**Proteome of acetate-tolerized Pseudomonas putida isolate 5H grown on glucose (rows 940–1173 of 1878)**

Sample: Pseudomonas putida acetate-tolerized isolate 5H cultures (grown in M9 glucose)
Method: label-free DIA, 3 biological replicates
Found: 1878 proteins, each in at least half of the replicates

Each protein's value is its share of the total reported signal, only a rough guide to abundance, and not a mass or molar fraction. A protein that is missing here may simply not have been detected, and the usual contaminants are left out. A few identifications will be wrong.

940. Heme iron utilization protein (PP_1358); 140 ppm
941. Probable efflux pump outer membrane protein TtgC (ttgC); 140 ppm
942. N-succinylarginine dihydrolase (astB); 140 ppm
943. Polyhydroxyalkanoate granule-associated protein GA1 (PP_5008); 130 ppm
944. Cell division topological specificity factor (minE); 130 ppm
945. 23S rRNA (guanosine-2'-O-)-methyltransferase RlmB (rlmB); 130 ppm
946. Succinylglutamate desuccinylase (astE); 130 ppm
947. Organosulfonate utilization protein SsuF (ssuF); 130 ppm
948. NADH-dependent flavin oxidoreductase, Oye family (PP_2486); 130 ppm
949. Oxygen-dependent choline dehydrogenase (betA); 130 ppm
950. S1 motif domain-containing protein (PP_4563); 130 ppm
951. 3-oxoacyl-(Acyl-carrier-protein) reductase (PP_0581); 130 ppm
952. tRNA (guanine-N(7)-)-methyltransferase (trmB); 130 ppm
953. Oxaloacetate decarboxylase (PP_1389); 130 ppm
954. CmpX protein (cmpX); 130 ppm
955. Peptidase, putative (PP_4583); 130 ppm
956. Transcriptional regulatory protein PhoP (phoP); 130 ppm
957. Aminopeptidase P II (pepP); 130 ppm
958. tRNA sulfurtransferase (thiI); 130 ppm
959. 3-methyl-2-oxobutanoate hydroxymethyltransferase (panB); 130 ppm
960. Catechol 1,2-dioxygenase (PP_3166); 130 ppm
961. DUF4174 domain-containing protein (PP_2396); 130 ppm
962. Mce/MlaD domain-containing protein (PP_0140); 130 ppm
963. Response regulator/GGDEF domain protein (PP_1494); 130 ppm
964. Uncharacterized protein PP_0002 (PP_0002); 130 ppm
965. Aconitate isomerase (PP_2337); 130 ppm
966. Cell division ABC transporter, ATP-binding protein FtsE (ftsE); 130 ppm
967. Dual-action ribosomal maturation protein DarP (darP); 130 ppm
968. Aldehyde dehydrogenase family protein (PP_5258); 130 ppm
969. Ubiquinol oxidase subunit I, cyanide insensitive (cioA); 130 ppm
970. D-isomer specific 2-hydroxyacid dehydrogenase family protein (PP_1261); 130 ppm
971. Transcriptional activator, putative (PP_3186); 130 ppm
972. Rubredoxin reductase (rubB); 130 ppm
973. Acylneuraminate cytidylyltransferase, putative (PP_1790); 130 ppm
974. Acetyltransferase, GNAT family (PP_0820); 130 ppm
975. RND membrane fusion protein (PP_1516); 130 ppm
976. Dehydrogenase (PP_1663); 130 ppm
977. Alpha-1,4-glucan:maltose-1-phosphate maltosyltransferase (glgE); 130 ppm
978. Hydrolase, haloacid dehalogenase-like family (PP_0259); 130 ppm
979. YaeQ family protein (PP_1476); 130 ppm
980. Glycerol-3-phosphate regulon repressor (glpR); 130 ppm
981. SohB protein, peptidase U7 family (PP_3922); 130 ppm
982. Glutathione S-transferase family protein (PP_2536); 130 ppm
983. Membrane protein, putative (PP_0707); 130 ppm
984. Cyclopropane-fatty-acyl-phospholipid synthase, putative (PP_5365); 120 ppm
985. Homoserine O-succinyltransferase (metXS); 120 ppm
986. Type VI secretion system baseplate subunit TssG (PP_3096); 120 ppm
987. CobW/P47K family protein (PP_4639); 120 ppm
988. Protein secretion ABC efflux system, membrane fusion protein (PP_0803); 120 ppm
989. DUF2059 domain-containing protein (PP_1756); 120 ppm
990. Peptidase, U32 family (PP_3497); 120 ppm
991. C4-dicarboxylate transport protein (dctA); 120 ppm
992. GTP cyclohydrolase 1 type 2 homolog (PP_1302); 120 ppm
993. DUF4197 domain-containing protein (PP_1518); 120 ppm
994. Acetyltransferase, GNAT family (PP_3406); 120 ppm
995. FixH family protein (PP_4260); 120 ppm
996. Heat shock protein, HSP20 family (PP_3234); 120 ppm
997. Inositol monophosphatase family protein (PP_3157); 120 ppm
998. UPF0313 protein PP_4872 (PP_4872); 120 ppm
999. Non-ribosomal peptide synthetase, putative (PP_3788); 120 ppm
1000. Aminotransferase, class I (PP_4692); 120 ppm
1001. Lipid-A-disaccharide synthase (lpxB); 120 ppm
1002. Lipopolysaccharide export system permease protein LptF (PP_0982); 120 ppm
1003. DUF2934 domain-containing protein (PP_4054); 120 ppm
1004. Ribosomal RNA small subunit methyltransferase C (rsmC); 120 ppm
1005. Ribosome maturation factor RimP (rimP); 120 ppm
1006. Serine O-acetyltransferase (cysE); 120 ppm
1007. Cadmium translocating P-type ATPase (cadA-2); 120 ppm
1008. Metalloprotease TldD/E C-terminal domain-containing protein (PP_4950); 120 ppm
1009. Glutathione S-transferase family protein (PP_1821); 120 ppm
1010. Diaminopimelate epimerase (dapF-1); 120 ppm
1011. Phosphomethylpyrimidine kinase (thiD); 120 ppm
1012. Nucleoid-associated protein PP_0973 (PP_0973); 120 ppm
1013. tRNA dimethylallyltransferase (miaA); 120 ppm
1014. C4-type zinc finger protein, DksA/TraR family (PP_2220); 120 ppm
1015. Protein-export membrane protein SecF (secF); 120 ppm
1016. Methionine import ATP-binding protein MetN 1 (metN1); 120 ppm
1017. DUF3313 domain-containing protein (PP_3145); 120 ppm
1018. Glutathione S-transferase family protein (PP_4104); 120 ppm
1019. 50S ribosomal protein L3 glutamine methyltransferase (prmB); 120 ppm
1020. L-seryl-tRNA(Sec) selenium transferase (selA); 120 ppm
1021. 1,2-dihydroxy-3-keto-5-methylthiopentene dioxygenase (PP_1832); 120 ppm
1022. Predicted Zn-dependent peptidases (PP_5113); 120 ppm
1023. 1,4-alpha-glucan branching enzyme GlgB (glgB); 110 ppm
1024. Glycerate dehydrogenase (hprA); 110 ppm
1025. Flavin-containing monamine oxidase family protein (PP_4983); 110 ppm
1026. Ribonuclease D (rnd); 110 ppm
1027. Iron-binding protein IscA (iscA); 110 ppm
1028. Urea amidolyase-related protein (PP_4575); 110 ppm
1029. Magnesium chelatase, subunit ChII (PP_3506); 110 ppm
1030. ATP-grasp fold RimK-type domain-containing protein (PP_3706); 110 ppm
1031. Putative phosphoenolpyruvate synthase regulatory protein (PP_2081); 110 ppm
1032. Sensory box protein (PP_1983); 110 ppm
1033. Exonuclease SbcC (sbcC); 110 ppm
1034. Polyamine ABC transporter, periplasmic polyamine-binding protein (PP_0412); 110 ppm
1035. ThrB family protein/aminotransferase, class III (PP_4154); 110 ppm
1036. Cytochrome c oxidase subunit 2 (PP_0103); 110 ppm
1037. Transcriptional regulator, GntR family (PP_4277); 110 ppm
1038. Toluene-tolerance protein (ttg2D); 110 ppm
1039. Glutathione S-transferase family protein (PP_1894); 110 ppm
1040. Bifunctional uridylyltransferase/uridylyl-removing enzyme (glnD); 110 ppm
1041. Glutamate synthase, large subunit, putative (PP_1060); 110 ppm
1042. Dipeptide ABC transporter, ATP-binding protein (dppD); 110 ppm
1043. 2-methylcitrate dehydratase (prpD); 110 ppm
1044. Large ribosomal RNA subunit accumulation protein YceD (PP_1910); 110 ppm
1045. Aminotransferase, class I (PP_0858); 110 ppm
1046. AotO-related protein (PP_1104); 110 ppm
1047. ATP-dependent DNA helicase RecQ (recQ); 110 ppm
1048. Cbb3-type cytochrome c oxidase subunit (ccoP-2); 110 ppm
1049. Probable transcriptional regulatory protein PP_2550 (PP_2550); 110 ppm
1050. Cysteine synthase (cysM); 110 ppm
1051. Nucleoside diphosphate kinase regulator (rnk); 110 ppm
1052. Transcriptional regulator, TetR family (PP_2144); 110 ppm
1053. Carbon-nitrogen hydrolase family protein (PP_0859); 110 ppm
1054. Methyl-accepting chemotaxis transducer (PP_2310); 110 ppm
1055. L-ornithine N5-oxygenase (PP_3796); 110 ppm
1056. Proline iminopeptidase (pip); 110 ppm
1057. Hydroxyacylglutathione hydrolase (gloB); 110 ppm
1058. MutT/nudix family protein (PP_4919); 110 ppm
1059. Aldehyde dehydrogenase family protein (PP_2487); 110 ppm
1060. Pyoverdine ABC export system, permease/ATP-binding protein (pvdE); 110 ppm
1061. Carboxyvinyl-carboxyphosphonate phosphorylmutase, putative (PP_1510); 110 ppm
1062. Branched-chain amino acid ABC transporter, ATP-binding protein (braG); 110 ppm
1063. Lipoprotein-releasing system ATP-binding protein LolD (lolD); 110 ppm
1064. Cell division protein (PP_1998); 110 ppm
1065. Precorrin-6Y C5,15-methyltransferase (Decarboxylating) (cobL); 110 ppm
1066. Ribonuclease PH (rph); 110 ppm
1067. D-glycero-beta-D-manno-heptose-1,7-bisphosphate 7-phosphatase (gmhB); 110 ppm
1068. Carbon-nitrogen hydrolase family protein (PP_0939); 110 ppm
1069. DUF883 domain-containing protein (PP_2189); 110 ppm
1070. Thiol:disulfide interchange protein (PP_0127); 110 ppm
1071. Soluble lytic transglycosylase, putative (PP_2130); 110 ppm
1072. UPF0246 protein PP_1289 (PP_1289); 110 ppm
1073. NAD(P)H quinone oxidoreductase, putative (PP_3720); 100 ppm
1074. Large ribosomal subunit protein bL31 (rpmE); 100 ppm
1075. Heptosyltransferase II (waaF); 100 ppm
1076. Carboxy-S-adenosyl-L-methionine synthase (cmoA); 100 ppm
1077. Phospho-2-dehydro-3-deoxyheptonate aldolase, class II (PP_1866); 100 ppm
1078. Amino acid ABC transporter, ATP-binding protein (PP_1068); 100 ppm
1079. tRNA modification GTPase MnmE (mnmE); 100 ppm
1080. Donor of Fe2+ and regulator of cysteine desulfurase activity (PP_0848); 100 ppm
1081. Methionine biosynthesis protein (metW); 100 ppm
1082. 2-dehydro-3-deoxyphosphooctonate aldolase 2 (kdsA2); 100 ppm
1083. Precorrin-3B C17-methyltransferase (cobJ); 100 ppm
1084. Polyamine ABC transporter, periplasmic polyamine-binding protein (PP_1486); 100 ppm
1085. Transcriptional regulator MvaT, P16 subunit, putative (PP_0017); 100 ppm
1086. Lipoprotein NlpD (nlpD); 100 ppm
1087. Cytochrome c4 (PP_0126); 100 ppm
1088. Glycosyltransferase family 2 protein (PP_4939); 100 ppm
1089. Integration host factor subunit alpha (ihfA); 100 ppm
1090. Cytochrome c oxidase, cbb3-type, subunit II (ccoO-2); 100 ppm
1091. Histidine utilization repressor (hutC); 100 ppm
1092. Selenocysteine-specific translation elongation factor (selB); 100 ppm
1093. 3-methylcrotonyl-CoA carboxylase, beta subunit, putative (PP_4065); 100 ppm
1094. DUF1456 family protein (PP_1190); 100 ppm
1095. Thioredoxin, putative (PP_1646); 100 ppm
1096. Glycosyl transferase, putative (PP_4938); 100 ppm
1097. Rrf2 family protein (PP_0841); 99 ppm
1098. Ecotin (eco); 98 ppm
1099. Sulfatase N-terminal domain-containing protein (PP_1838); 98 ppm
1100. Folylpolyglutamate synthetase (folC); 97 ppm
1101. tRNA (cytidine/uridine-2'-O-)-methyltransferase TrmJ (trmJ); 97 ppm
1102. Sco1/SenC family protein (PP_2379); 96 ppm
1103. N-acetylmuramoyl-L-alanine amidase (PP_4897); 96 ppm
1104. Transcriptional regulator, IclR family (PP_2601); 96 ppm
1105. Deoxyuridine 5'-triphosphate nucleotidohydrolase (dut); 96 ppm
1106. 3-oxoadipate enol-lactone hydrolase (pcaD); 96 ppm
1107. Oxidoreductase, FAD-binding, putative (PP_5154); 96 ppm
1108. Oxygen-insensitive NAD(P)H nitroreductase (PP_2432); 94 ppm
1109. Fumarylacetoacetate hydrolase family protein (PP_5153); 94 ppm
1110. Uncharacterized protein (PP_3904); 94 ppm
1111. 3-ketoacyl-CoA thiolase (fadA); 94 ppm
1112. Glutamate--cysteine ligase (gshA); 93 ppm
1113. Ferric siderophore transport system protein ExbB (exbB); 93 ppm
1114. Cytochrome C (PP_1659); 93 ppm
1115. High frequency lysogenization protein HflD homolog (hflD); 93 ppm
1116. Metallo-beta-lactamase family protein (PP_1775); 93 ppm
1117. DNA-cytosine methyltransferase (PP_3989); 92 ppm
1118. Lipid/polyisoprenoid-binding YceI-like domain-containing protein (PP_0891); 92 ppm
1119. Ribonuclease T (rnt); 92 ppm
1120. GAF domain protein (PP_1877); 92 ppm
1121. NAD-dependent epimerase/dehydratase family protein (PP_0501); 92 ppm
1122. Pyridoxine 5'-phosphate synthase (pdxJ); 91 ppm
1123. DNA-binding response regulator, LuxR family (PP_0574); 91 ppm
1124. Zinc metalloprotease (PP_1598); 91 ppm
1125. Acetyltransferase, GNAT family (PP_0541); 90 ppm
1126. Co-chaperone protein HscB homolog (hscB); 90 ppm
1127. 8-amino-7-oxononanoate synthase (bioF); 90 ppm
1128. NAD-capped RNA hydrolase NudC (nudC); 90 ppm
1129. Sulfate ABC transporter, periplasmic sulfate-binding protein (cysP); 89 ppm
1130. Imidazole glycerol phosphate synthase subunit HisF (hisF); 89 ppm
1131. Cytokinin riboside 5'-monophosphate phosphoribohydrolase (PP_4871); 89 ppm
1132. Transcriptional regulator, AraC family (PP_1313); 89 ppm
1133. Cell division protein (PP_5090); 89 ppm
1134. OmpA family protein (PP_0773); 88 ppm
1135. Nitronate monooxygenase (PP_3827); 88 ppm
1136. NAD kinase (nadK); 88 ppm
1137. Shikimate kinase (aroK); 88 ppm
1138. Glycine cleavage system H protein 2 (gcvH2); 88 ppm
1139. Hydrolase, putative (PP_1126); 88 ppm
1140. Long-chain-fatty-acid--CoA ligase (fadD2); 88 ppm
1141. 3-hydroxyisobutyrate dehydrogenase family protein (PP_1143); 88 ppm
1142. Ribosomal RNA small subunit methyltransferase D (PP_5114); 88 ppm
1143. 3-hydroxybutyryl-CoA dehydrogenase (paaH); 88 ppm
1144. Fumarylacetoacetase (PP_4620); 88 ppm
1145. Uncharacterized protein (PP_4562); 87 ppm
1146. AAA+ ATPase domain-containing protein (PP_1372); 87 ppm
1147. Sensory box protein (PP_2258); 87 ppm
1148. tRNA-dihydrouridine(20/20a) synthase (dusA); 87 ppm
1149. Oxidoreductase, short chain dehydrogenase/reductase family (PP_0592); 87 ppm
1150. Pca regulon regulatory protein (pcaR); 87 ppm
1151. Metal ABC transporter substrate-binding protein (PP_3804); 87 ppm
1152. Lipopolysaccharide export system protein LptC (lptC); 87 ppm
1153. Lipopolysaccharide core heptose(I) kinase (waaP); 87 ppm
1154. tRNA N6-adenosine threonylcarbamoyltransferase (tsaD); 86 ppm
1155. Alcohol dehydrogenase, zinc-containing (PP_4760); 86 ppm
1156. Amino acid ABC transporter, permease protein (PP_1070); 86 ppm
1157. Flagellar brake protein YcgR (ycgR); 86 ppm
1158. Uncharacterized protein (PP_3705); 86 ppm
1159. Penicillin-binding protein 1B (mrcB); 86 ppm
1160. Outer membrane efflux protein (PP_4923); 86 ppm
1161. Porphobilinogen deaminase (hemC); 85 ppm
1162. ThiJ/PfpI family protein (PP_0893); 85 ppm
1163. CmaX protein (cmaX); 85 ppm
1164. Deoxynucleotide monophosphate kinase, putative (PP_1964); 85 ppm
1165. AhpC/TSA family protein (PP_1235); 85 ppm
1166. GST N-terminal domain-containing protein (PP_1822); 84 ppm
1167. OmpA family protein (PP_1502); 84 ppm
1168. DUF1883 domain-containing protein (PP_3825); 84 ppm
1169. Surface adhesion protein, putative (PP_0168); 84 ppm
1170. BPL/LPL catalytic domain-containing protein (PP_0423); 84 ppm
1171. Dihydrolipoyl dehydrogenase (lpd3); 83 ppm
1172. Cold-shock protein CspD (cspD); 83 ppm
1173. CAIB/BAIF family protein (PP_1475); 83 ppm